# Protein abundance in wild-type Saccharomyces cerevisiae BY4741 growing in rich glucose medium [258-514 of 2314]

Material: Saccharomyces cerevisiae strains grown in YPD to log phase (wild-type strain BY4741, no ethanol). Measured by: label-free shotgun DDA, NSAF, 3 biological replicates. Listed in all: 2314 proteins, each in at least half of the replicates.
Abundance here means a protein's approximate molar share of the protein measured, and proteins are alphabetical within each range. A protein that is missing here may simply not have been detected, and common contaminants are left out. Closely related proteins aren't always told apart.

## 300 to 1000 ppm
ABF2 ARS-binding factor 2, mitochondrial
ABP1 Actin-binding protein
ACO1 Aconitate hydratase, mitochondrial
ACP1 Acyl carrier protein, mitochondrial
ADE12 Adenylosuccinate synthetase
ADE13 Adenylosuccinate lyase
ADE16 Bifunctional purine biosynthesis protein ADE16
ADE17 Bifunctional purine biosynthesis protein ADE17
ADE57 Bifunctional purine biosynthetic protein ADE5,7
ADE6 Phosphoribosylformylglycinamidine synthase
ADH3 Alcohol dehydrogenase 3, mitochondrial
ADH5 Alcohol dehydrogenase 5
ADH6 NADP-dependent alcohol dehydrogenase 6
ALD4 Potassium-activated aldehyde dehydrogenase, mitochondrial
ANB1 Eukaryotic translation initiation factor 5A-2
APA1 Protein APA1
APE3 Aminopeptidase Y
APT1 Adenine phosphoribosyltransferase 1
ARA1 D-arabinose dehydrogenase [NAD(P)+] heavy chain
ARC1 tRNA-aminoacylation cofactor ARC1
ARC15 Actin-related protein 2/3 complex subunit 5
ARI1 NADPH-dependent aldehyde reductase ARI1
ARO2 Chorismate synthase ARO2
ARO3 Phospho-2-dehydro-3-deoxyheptonate aldolase, phenylalanine-inhibited
ARO4 Phospho-2-dehydro-3-deoxyheptonate aldolase, tyrosine-inhibited
ARO8 Aromatic/aminoadipate aminotransferase 1
ARX1 Probable metalloprotease ARX1
ASN1 Asparagine synthetase [glutamine-hydrolyzing] 1
ATP1 ATP synthase subunit alpha, mitochondrial
ATP14 ATP synthase subunit H, mitochondrial
ATP7 ATP synthase subunit d, mitochondrial
ATX1 Copper chaperone ATX1
BAT1 Branched-chain-amino-acid aminotransferase, mitochondrial
BGL2 Glucan 1,3-beta-glucosidase
BNA1 3-hydroxyanthranilate 3,4-dioxygenase
CAJ1 Protein CAJ1
CAM1 Elongation factor 1-gamma 1
CAP2 F-actin-capping protein subunit beta
CCS1 Superoxide dismutase 1 copper chaperone
CCT2 T-complex protein 1 subunit beta
CCT3 T-complex protein 1 subunit gamma
CDC37 Hsp90 co-chaperone Cdc37
CDC48 Cell division control protein 48
CDC60 Leucine--tRNA ligase, cytoplasmic
CNB1 Calcineurin subunit B
COX4 Cytochrome c oxidase subunit 4, mitochondrial
COX6 Cytochrome c oxidase subunit 6, mitochondrial
CPR3 Peptidyl-prolyl cis-trans isomerase C, mitochondrial
CPR6 Peptidyl-prolyl cis-trans isomerase CPR6
CRP1 Cruciform DNA-recognizing protein 1
CYC1 Cytochrome c isoform 1
CYS3 Cystathionine gamma-lyase
DAK1 Dihydroxyacetone kinase 1
DBP2 ATP-dependent RNA helicase DBP2
DBP5 ATP-dependent RNA helicase DBP5
DCS1 m7GpppX diphosphatase
DED1 ATP-dependent RNA helicase DED1
DED81 Asparagine--tRNA ligase, cytoplasmic
DLD3 D-2-hydroxyglutarate--pyruvate transhydrogenase DLD3
DPM1 Dolichol-phosphate mannosyltransferase
EMI2 Putative glucokinase-2
ERG13 Hydroxymethylglutaryl-CoA synthase
ERG20 Farnesyl pyrophosphate synthase
ERG6 Sterol 24-C-methyltransferase ERG6
ESS1 Peptidyl-prolyl cis-trans isomerase ESS1
FAS1 Fatty acid synthase subunit beta
FAS2 Fatty acid synthase subunit alpha
FCY1 Cytosine deaminase
FMP16 Protein FMP16, mitochondrial
FOSTERSB_5015
FRD1 Fumarate reductase 1
FRS1 Phenylalanine--tRNA ligase beta subunit
FRS2 Phenylalanine--tRNA ligase alpha subunit
FSH1 Family of serine hydrolases 1
FUR1 Uracil phosphoribosyltransferase
GCD11 Eukaryotic translation initiation factor 2 subunit gamma
GCS1 ADP-ribosylation factor GTPase-activating protein GCS1
GDI1 Rab GDP-dissociation inhibitor
GET3 ATPase GET3
GLC3 1,4-alpha-glucan-branching enzyme
GLC7 Serine/threonine-protein phosphatase PP1-2
GLK1 Glucokinase-1
GLN4 Glutamine--tRNA ligase
GLR1 Glutathione reductase
GLY1 Low specificity L-threonine aldolase
GPD1 Glycerol-3-phosphate dehydrogenase [NAD(+)] 1
GPH1 Glycogen phosphorylase
GPX2 Glutathione peroxidase-like peroxiredoxin 2
GRS1 Glycine--tRNA ligase 1, mitochondrial
GUA1 GMP synthase [glutamine-hydrolyzing]
GUS1 Glutamate--tRNA ligase, cytoplasmic
GVP36 Protein GVP36
HAM1 Inosine triphosphate pyrophosphatase
HCH1 Hsp90 co-chaperone HCH1
HEM13 Oxygen-dependent coproporphyrinogen-III oxidase
HIS1 ATP phosphoribosyltransferase
HNT1 Adenosine 5'-monophosphoramidase HNT1
HPT1 Hypoxanthine-guanine phosphoribosyltransferase
HSP104 Heat shock protein 104
HSP31 Glutathione-independent glyoxalase HSP31
HTB2 Histone H2B.2
HYR1 Glutathione peroxidase-like peroxiredoxin HYR1
IDH1 Isocitrate dehydrogenase [NAD] subunit 1, mitochondrial
IDP1 Isocitrate dehydrogenase [NADP], mitochondrial
ILS1 Isoleucine--tRNA ligase, cytoplasmic
IMD2 Inosine-5'-monophosphate dehydrogenase 2
IMD3 Inosine-5'-monophosphate dehydrogenase 3
IMD4 Inosine-5'-monophosphate dehydrogenase 4
KAP123 Importin subunit beta-4
KES1 Oxysterol-binding protein homolog 4
LHP1 La protein homolog
LPD1 Dihydrolipoyl dehydrogenase, mitochondrial
LRP1 Exosome complex protein LRP1
LSC1 Succinate--CoA ligase [ADP-forming] subunit alpha, mitochondrial
LSM2 LSM complex subunit LSM2
LSM6 LSM complex subunit LSM6
LYS12 Homoisocitrate dehydrogenase, mitochondrial
LYS9 Saccharopine dehydrogenase [NADP(+), L-glutamate-forming]
MAP1 Methionine aminopeptidase 1
MCR1 NADH-cytochrome b5 reductase 2
MDY2 Ubiquitin-like protein MDY2
MES1 Methionine--tRNA ligase, cytoplasmic
MET22 3'(2'),5'-bisphosphate nucleotidase
MRT4 Ribosome assembly factor MRT4
MSC1 Meiotic sister chromatid recombination protein 1
MVD1 Diphosphomevalonate decarboxylase
NHP6A Non-histone chromosomal protein 6A
NIF3 NGG1-interacting factor 3
NOP10 H/ACA ribonucleoprotein complex subunit NOP10
NOP56 Nucleolar protein 56
NOP58 Nucleolar protein 58
NPT1 Nicotinate phosphoribosyltransferase
NSR1 Nuclear localization sequence-binding protein
PDC5 Pyruvate decarboxylase isozyme 2
PDC6 Pyruvate decarboxylase isozyme 3
PEP4 Saccharopepsin
PET10 Protein PET10
PFK1 ATP-dependent 6-phosphofructokinase subunit alpha
PFK2 ATP-dependent 6-phosphofructokinase subunit beta
PHO13 4-nitrophenylphosphatase
PMI40 Mannose-6-phosphate isomerase
POL30 Proliferating cell nuclear antigen
POR1 Non-selective voltage-gated ion channel 1
PRE1 Proteasome subunit beta type-4
PRE5 Proteasome subunit alpha type-6
PRE9 Proteasome subunit alpha type-3
PRO3 Pyrroline-5-carboxylate reductase
PRX1 Peroxiredoxin PRX1, mitochondrial
PSA1 Mannose-1-phosphate guanyltransferase
QCR2 Cytochrome b-c1 complex subunit 2, mitochondrial
QRI1 UDP-N-acetylglucosamine pyrophosphorylase
RAD23 UV excision repair protein RAD23
RDI1 Rho GDP-dissociation inhibitor
REE1 Regulation of enolase protein 1
RHO1 GTP-binding protein RHO1
RIB3 3,4-dihydroxy-2-butanone 4-phosphate synthase
RIB4 6,7-dimethyl-8-ribityllumazine synthase
RIM1 Single-stranded DNA-binding protein RIM1, mitochondrial
RNA1 Ran GTPase-activating protein 1
RPB10 DNA-directed RNA polymerases I, II, and III subunit RPABC5
RPB8 DNA-directed RNA polymerases I, II, and III subunit RPABC3
RPC19 DNA-directed RNA polymerases I and III subunit RPAC2
RPG1 Eukaryotic translation initiation factor 3 subunit A
RPL15A Large ribosomal subunit protein eL15A
RPL19B Large ribosomal subunit protein eL19
RPL22B Large ribosomal subunit protein eL22B
RPL24B Large ribosomal subunit protein eL24B
RPL34B Large ribosomal subunit protein eL34B
RPL37A Large ribosomal subunit protein eL37A
RPL37B Large ribosomal subunit protein eL37B
RPS30B Small ribosomal subunit protein eS30B
RPT1 26S proteasome regulatory subunit 7 homolog
RPT5 26S proteasome regulatory subunit 6A
RTN1 Reticulon-like protein 1
RTN2 Reticulon-like protein 2
RUB1 NEDD8-like protein RUB1
RVS161 Reduced viability upon starvation protein 161
SAM4 Homocysteine S-methyltransferase 2
SAR1 Small COPII coat GTPase SAR1
SBA1 Co-chaperone protein SBA1
SCL1 Proteasome subunit alpha type-1
SCP160 Protein SCP160
SEC14 SEC14 cytosolic factor
SEC17 Alpha-soluble NSF attachment protein
SEC4 Ras-related protein SEC4
SER1 Phosphoserine aminotransferase
SES1 Serine--tRNA ligase, cytoplasmic
SFM1 Protein arginine N-methyltransferase SFM1
SHB17 Sedoheptulose 1,7-bisphosphatase
SHM1 Serine hydroxymethyltransferase, mitochondrial
SIS1 Protein SIS1
SKP1 Suppressor of kinetochore protein 1
SOL3 6-phosphogluconolactonase 3
SRO9 RNA-binding protein SRO9
SSO2 Protein SSO2
SSP120 Protein SSP120
SSZ1 Ribosome-associated complex subunit SSZ1
STF2 ATPase-stabilizing factor 15 kDa protein
SUB2 ATP-dependent RNA helicase SUB2
SUI3 Eukaryotic translation initiation factor 2 subunit beta
SUP45 Eukaryotic peptide chain release factor subunit 1
TEF4 Elongation factor 1-gamma 2
THS1 Threonine--tRNA ligase, cytoplasmic
TIF11 Eukaryotic translation initiation factor 1A
TIF34 Eukaryotic translation initiation factor 3 subunit I
TIF35 Eukaryotic translation initiation factor 3 subunit G
TIF4631 Eukaryotic initiation factor 4F subunit p150
TIF5 Eukaryotic translation initiation factor 5
TIF6 Eukaryotic translation initiation factor 6
TIM10 Mitochondrial import inner membrane translocase subunit TIM10
TIM13 Mitochondrial import inner membrane translocase subunit TIM13
TIM8 Mitochondrial import inner membrane translocase subunit TIM8
TMA17 Translation machinery-associated protein 17
TMA20 Translation machinery-associated protein 20
TMA22 Translation machinery-associated protein 22
TOM22 Mitochondrial import receptor subunit TOM22
TOM70 Mitochondrial import receptor subunit TOM70
TRP5 Tryptophan synthase
TY1A-MR2 Transposon Ty1-MR2 Gag polyprotein
TYS1 Tyrosine--tRNA ligase, cytoplasmic
UBA1 Ubiquitin-activating enzyme E1 1
UGP1 UTP--glucose-1-phosphate uridylyltransferase
URA1 Dihydroorotate dehydrogenase (fumarate)
URA4 Dihydroorotase
URA5 Orotate phosphoribosyltransferase 1
URA6 Uridylate kinase
VAS1 Valine--tRNA ligase, mitochondrial
VMA13 V-type proton ATPase subunit H
VMA5 V-type proton ATPase subunit C
VPS21 Vacuolar protein sorting-associated protein 21
WRS1 Tryptophan--tRNA ligase, cytoplasmic
YBL036C Pyridoxal phosphate homeostasis protein
YBR085C-A Uncharacterized protein YBR085C-A
YCR051W Ankyrin repeat-containing protein YCR051W
YCR087C-A UPF0743 protein YCR087C-A
YDR341C Arginine--tRNA ligase, cytoplasmic
YER156C MYG1 protein YER156C
YGL242C Ankyrin repeat-containing protein YGL242C
YHR138C Uncharacterized protein YHR138C
YKE2 Prefoldin subunit 6
YKT6 Synaptobrevin homolog YKT6
YLR257W Uncharacterized protein YLR257W
YLR361C-A Uncharacterized protein YLR361C-A
YMR027W Damage-control phosphatase YMR027W
YMR074C Uncharacterized protein YMR074C
YMR090W UPF0659 protein YMR090W
YMR099C Glucose-6-phosphate 1-epimerase
YMR226C NADP-dependent 3-hydroxy acid dehydrogenase
YNL208W Uncharacterized protein YNL208W
YNL247W Cysteine--tRNA ligase
YPR1 Aldehyde reductase YPR1
YPT31 GTP-binding protein YPT31/YPT8
YPT52 GTP-binding protein YPT52
YRA1 RNA annealing protein YRA1
ZPR1 Zinc finger chaperone ZPR1
ZUO1 Zuotin
ZWF1 Glucose-6-phosphate 1-dehydrogenase